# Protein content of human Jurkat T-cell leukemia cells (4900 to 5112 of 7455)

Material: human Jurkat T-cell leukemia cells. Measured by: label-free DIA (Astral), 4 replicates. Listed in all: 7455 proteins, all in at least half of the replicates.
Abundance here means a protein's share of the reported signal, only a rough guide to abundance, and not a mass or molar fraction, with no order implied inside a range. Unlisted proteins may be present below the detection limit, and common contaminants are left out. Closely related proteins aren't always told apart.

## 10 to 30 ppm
gene name	description
AGPAT1	1-acyl-sn-glycerol-3-phosphate acyltransferase alpha
ALDH16A1	Aldehyde dehydrogenase family 16 member A1
ALKBH2	DNA oxidative demethylase ALKBH2
AP1S2	AP-1 complex subunit sigma-2
APTX	Aprataxin
ARMC9	LisH domain-containing protein ARMC9
ATXN7L3B	Ataxin-7-like protein 3B
AURKA	Aurora kinase A
BAP1	Ubiquitin carboxyl-terminal hydrolase BAP1
BCOR	BCL-6 corepressor
BLK	Tyrosine-protein kinase Blk
BUB1	Mitotic checkpoint serine/threonine-protein kinase BUB1
CABIN1	Calcineurin-binding protein cabin-1
CCDC174	Coiled-coil domain-containing protein 174
CCM2	Cerebral cavernous malformations 2 protein
CD1B	T-cell surface glycoprotein CD1b
CDCA7	Cell division cycle-associated protein 7
CEP135	Centrosomal protein of 135 kDa
CPD	Carboxypeptidase D
CYP20A1	Cytochrome P450 20A1
DENND4A	C-myc promoter-binding protein
DNLZ	DNL-type zinc finger protein
EAPP	E2F-associated phosphoprotein
EIF2AK4	eIF-2-alpha kinase GCN2
ESS2	Splicing factor ESS-2 homolog
EVI5L	EVI5-like protein
EXOG	Nuclease EXOG, mitochondrial
FAM20B	Glycosaminoglycan xylosylkinase
FBXL18	F-box/LRR-repeat protein 18
FBXO3	F-box only protein 3
GALNT1	Polypeptide N-acetylgalactosaminyltransferase 1
GDAP2	Ganglioside-induced differentiation-associated protein 2
GOLM1	Golgi membrane protein 1
HOMEZ	Homeobox and leucine zipper protein Homez
IKBIP	Inhibitor of nuclear factor kappa-B kinase-interacting protein
ITM2A	Integral membrane protein 2A
ITPR2	Inositol 1,4,5-trisphosphate-gated calcium channel ITPR2
ITPR3	Inositol 1,4,5-trisphosphate-gated calcium channel ITPR3
KCTD10	BTB/POZ domain-containing adapter for CUL3-mediated RhoA degradation protein 3
KCTD15	BTB/POZ domain-containing protein KCTD15
KIF20B	Kinesin-like protein KIF20B
LIPA	Lysosomal acid lipase/cholesteryl ester hydrolase
MAP1S	Microtubule-associated protein 1S
MCAT	Malonyl-CoA-acyl carrier protein transacylase, mitochondrial
MED19	Mediator of RNA polymerase II transcription subunit 19
MFHAS1	Malignant fibrous histiocytoma-amplified sequence 1
MYEF2	Myelin expression factor 2
MYO19	Unconventional myosin-XIX
NBN	Nibrin
NECAP2	Adaptin ear-binding coat-associated protein 2
NKAP	NF-kappa-B-activating protein
NMT2	Glycylpeptide N-tetradecanoyltransferase 2
OCC1	Overexpressed in colon carcinoma 1 protein
PCDHA10	Protocadherin alpha-10
PDSS1	All trans-polyprenyl-diphosphate synthase PDSS1
PECR	Peroxisomal trans-2-enoyl-CoA reductase
PHRF1	PHD and RING finger domain-containing protein 1
PHYH	Phytanoyl-CoA dioxygenase, peroxisomal
PLCL1	Inactive phospholipase C-like protein 1
PLEKHG4	Puratrophin-1
POLG	DNA polymerase subunit gamma-1
POP7	Ribonuclease P protein subunit p20
PTAR1	Protein prenyltransferase alpha subunit repeat-containing protein 1
PTPRK	Receptor-type tyrosine-protein phosphatase kappa
PWWP2A	PWWP domain-containing protein 2A
RASA3	Ras GTPase-activating protein 3
SDF4	45 kDa calcium-binding protein
SH2D2A	SH2 domain-containing protein 2A
SH3BP5L	SH3 domain-binding protein 5-like
SHOC2	Leucine-rich repeat protein SHOC-2
SLC25A40	Mitochondrial glutathione transporter SLC25A40
SLC4A2	Anion exchange protein 2
SMG9	Nonsense-mediated mRNA decay factor SMG9
SP100	Nuclear autoantigen Sp-100
SPG21	Maspardin
TOX4	TOX high mobility group box family member 4
TRAPPC6B	Trafficking protein particle complex subunit 6B
UBXN4	UBX domain-containing protein 4
UNC93B1	Protein unc-93 homolog B1
USP19	Ubiquitin carboxyl-terminal hydrolase 19
WRAP53	Telomerase Cajal body protein 1
XAF1	XIAP-associated factor 1
YIF1A	Protein YIF1A
ZFAND2B	AN1-type zinc finger protein 2B
ZMYND8	MYND-type zinc finger-containing chromatin reader ZMYND8

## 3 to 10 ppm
gene	protein name
ACTN2	Alpha-actinin-2
AGPAT4	1-acyl-sn-glycerol-3-phosphate acyltransferase delta
AIDA	Axin interactor, dorsalization-associated protein
ALG11	GDP-Man:Man(3)GlcNAc(2)-PP-Dol alpha-1,2-mannosyltransferase
ANKRD44	Serine/threonine-protein phosphatase 6 regulatory ankyrin repeat subunit B
ARHGEF12	Rho guanine nucleotide exchange factor 12
ARID5B	AT-rich interactive domain-containing protein 5B
ATAT1	Alpha-tubulin N-acetyltransferase 1
ATRAID	All-trans retinoic acid-induced differentiation factor
B3GLCT	Beta-1,3-glucosyltransferase
BACC1	BPTF-associated chromatin complex component 1
BRF1	Transcription factor IIIB 90 kDa subunit
CAND2	Cullin-associated NEDD8-dissociated protein 2
CASKIN2	Caskin-2
CCDC91	Coiled-coil domain-containing protein 91
CENPE	Centromere-associated protein E
CENPQ	Centromere protein Q
CEP41	Centrosomal protein of 41 kDa
CEP63	Centrosomal protein of 63 kDa
CFL2	Cofilin-2
CKAP2L	Cytoskeleton-associated protein 2-like
CLN5	Bis(monoacylglycero)phosphate synthase CLN5
CMIP	C-Maf-inducing protein
CMTM3	CKLF-like MARVEL transmembrane domain-containing protein 3
CNOT4	CCR4-NOT transcription complex subunit 4
CRIPT	Cysteine-rich PDZ-binding protein
DHX57	Putative ATP-dependent RNA helicase DHX57
DIS3L	DIS3-like exonuclease 1
DNM1	Dynamin-1
DOCK7	Dedicator of cytokinesis protein 7
DYNC2I2	Cytoplasmic dynein 2 intermediate chain 2
EHBP1L1	EH domain-binding protein 1-like protein 1
EML3	Echinoderm microtubule-associated protein-like 3
FAM111B	Serine protease FAM111B
FBXL12	F-box/LRR-repeat protein 12
FCSK	L-fucose kinase
FIRRM	FIGNL1-interacting regulator of recombination and mitosis
FTSJ1	tRNA (cytidine(32)/guanosine(34)-2'-O)-methyltransferase
FUT8	Alpha-(1,6)-fucosyltransferase
FYTTD1	UAP56-interacting factor
GALNT12	Polypeptide N-acetylgalactosaminyltransferase 12
GFER	FAD-linked sulfhydryl oxidase ALR
GIMAP2	GTPase IMAP family member 2
HDDC3	Guanosine-3',5'-bis(diphosphate) 3'-pyrophosphohydrolase MESH1
HECTD3	E3 ubiquitin-protein ligase HECTD3
HERC2	E3 ubiquitin-protein ligase HERC2
HIRA	Protein HIRA
HMG20B	SWI/SNF-related matrix-associated actin-dependent regulator of chromatin subfamily E member 1-related
HOMER3	Homer protein homolog 3
IRAK4	Interleukin-1 receptor-associated kinase 4
JAKMIP1	Janus kinase and microtubule-interacting protein 1
KAT6A	Histone acetyltransferase KAT6A
KCTD5	BTB/POZ domain-containing protein KCTD5
KDM2B	Lysine-specific demethylase 2B
KIAA0930	Uncharacterized protein KIAA0930
KLHL11	Kelch-like protein 11
LDLR	Low-density lipoprotein receptor
LEPROTL1	Leptin receptor overlapping transcript-like 1
LIAS	Lipoyl synthase, mitochondrial
LRRC1	Leucine-rich repeat-containing protein 1
MAP2K6	Dual specificity mitogen-activated protein kinase kinase 6
MAU2	MAU2 chromatid cohesion factor homolog
METTL17	Ribosome assembly protein METTL17, mitochondrial
METTL21A	Protein N-lysine methyltransferase METTL21A
MOCS3	Adenylyltransferase and sulfurtransferase MOCS3
MUL1	Mitochondrial ubiquitin ligase activator of NFKB 1
NAA38	N-alpha-acetyltransferase 38, NatC auxiliary subunit
NEU1	Sialidase-1
PAAT	ATPase PAAT
PCGF6	Polycomb group RING finger protein 6
PDCL	Phosducin-like protein
PDK1	[Pyruvate dehydrogenase (acetyl-transferring)] kinase isozyme 1, mitochondrial
PI4KB	Phosphatidylinositol 4-kinase beta
PIGU	GPI-anchor transamidase component PIGU
PIK3C2A	Phosphatidylinositol 4-phosphate 3-kinase C2 domain-containing subunit alpha
PNISR	Arginine/serine-rich protein PNISR
POC5	Centrosomal protein POC5
POLR1H	DNA-directed RNA polymerase I subunit RPA12
POMP	Proteasome maturation protein
PPIL3	Peptidyl-prolyl cis-trans isomerase-like 3
PRAME	Melanoma antigen preferentially expressed in tumors
PRPF38B	Pre-mRNA-splicing factor 38B
PTDSS2	Phosphatidylserine synthase 2
PTRHD1	Putative peptidyl-tRNA hydrolase PTRHD1
RALGAPA1	Ral GTPase-activating protein subunit alpha-1
RFWD3	E3 ubiquitin-protein ligase RFWD3
RIT1	GTP-binding protein Rit1
RNPC3	RNA-binding region-containing protein 3
RPS4Y1	Small ribosomal subunit protein eS4, Y isoform 1
S100A4	Protein S100-A4
SERINC1	Serine incorporator 1
SIL1	Nucleotide exchange factor SIL1
SIRT3	NAD-dependent protein deacetylase sirtuin-3, mitochondrial
SLC25A15	Mitochondrial ornithine transporter 1
SLC25A33	Solute carrier family 25 member 33
SMARCA2	SWI/SNF-related matrix-associated actin-dependent regulator of chromatin subfamily A member 2
SMG5	Nonsense-mediated mRNA decay factor SMG5
SMYD4	Protein-lysine N-methyltransferase SMYD4
SNX15	Sorting nexin-15
STX10	Syntaxin-10
SURF1	Surfeit locus protein 1
TCF20	Transcription factor 20
TDRD3	Tudor domain-containing protein 3
TGFB1	Transforming growth factor beta-1 proprotein
TGFBRAP1	Transforming growth factor-beta receptor-associated protein 1
TIMM22	Mitochondrial import inner membrane translocase subunit Tim22
TLE1	Transducin-like enhancer protein 1
TMCO6	Transmembrane and coiled-coil domain-containing protein 6
TMEM11	Transmembrane protein 11, mitochondrial
TRAF7	E3 ubiquitin-protein ligase TRAF7
TRIM14	Tripartite motif-containing protein 14
TUBGCP5	Gamma-tubulin complex component 5
TULP3	Tubby-related protein 3
TXNL4B	Thioredoxin-like protein 4B
TYSND1	Peroxisomal leader peptide-processing protease
ULK3	Serine/threonine-protein kinase ULK3
WASF1	Actin-binding protein WASF1
WDR41	WD repeat-containing protein 41
WDR48	WD repeat-containing protein 48
WFS1	Wolframin
XPC	DNA repair protein complementing XP-C cells
ZCRB1	Zinc finger CCHC-type and RNA-binding motif-containing protein 1
ZNF131	Zinc finger protein 131
ZNF407	Zinc finger protein 407
ZNF579	Zinc finger protein 579
ZNF8	Zinc finger protein 8
ZNFX1	NFX1-type zinc finger-containing protein 1
ZWILCH	Protein zwilch homolog